== Trypanosoma cruzi TCDM_07956 – CHAT domain-containing protein [V5D9G5] ==

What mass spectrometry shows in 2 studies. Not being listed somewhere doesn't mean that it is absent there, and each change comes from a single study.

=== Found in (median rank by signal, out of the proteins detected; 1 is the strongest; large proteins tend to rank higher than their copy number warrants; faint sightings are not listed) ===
cultured cells; rank 1200 of 3400 (2 studies, 990 to 1400)

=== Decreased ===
Trypanosoma cruzi Sylvio X10 metacyclic trypomastigotes purified from culture vs Trypanosoma cruzi Sylvio X10 epimastigotes from axenic culture; metacyclic trypomastigotes vs epimastigotes: 9.9-fold (n=4)
Trypanosoma cruzi Sylvio X10 amastigotes purified from infected H9-C2 cardiomyocyte cultures vs Trypanosoma cruzi Sylvio X10 epimastigotes from axenic culture; amastigotes vs epimastigotes: 15-fold (n=4)
Trypanosoma cruzi Sylvio X10 cell culture-derived trypomastigotes from infected H9-C2 cardiomyocyte cultures vs Trypanosoma cruzi Sylvio X10 epimastigotes from axenic culture; cell-derived trypomastigotes vs epimastigotes: 4.8-fold (n=4)